C4B63_35g116 – N-terminal region of Chorein, a TM vesicle-mediated sorter family protein, Trypanosoma cruzi [A0A2V2VEK4]

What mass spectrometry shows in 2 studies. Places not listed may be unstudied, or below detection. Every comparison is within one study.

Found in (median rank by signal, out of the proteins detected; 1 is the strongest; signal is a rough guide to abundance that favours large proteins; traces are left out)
- cultured cells — rank 1000 of 3200 (1 study)
- cultured cells (Trypanosoma cruzi with Rattus norvegicus) — rank 1300 of 3100 (1 study)

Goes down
- metacyclic trypomastigotes vs epimastigotes [Trypanosoma cruzi Sylvio X10 metacyclic trypomastigotes purified from culture vs Trypanosoma cruzi Sylvio X10 epimastigotes from axenic culture]: 1.3× (n=4)
- amastigotes vs epimastigotes [Trypanosoma cruzi Sylvio X10 amastigotes purified from infected H9-C2 cardiomyocyte cultures vs Trypanosoma cruzi Sylvio X10 epimastigotes from axenic culture]: 1.4× (n=4)
- cell-derived trypomastigotes vs epimastigotes [Trypanosoma cruzi Sylvio X10 cell culture-derived trypomastigotes from infected H9-C2 cardiomyocyte cultures vs Trypanosoma cruzi Sylvio X10 epimastigotes from axenic culture]: 1.5× (n=4)

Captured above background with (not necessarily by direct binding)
- anti-eIF4E4 IP vs control IgG IP, nutritional stress [immunoprecipitates from Trypanosoma cruzi Dm28c epimastigote lysates]: quantified only in eIF4E4 stress (n=2)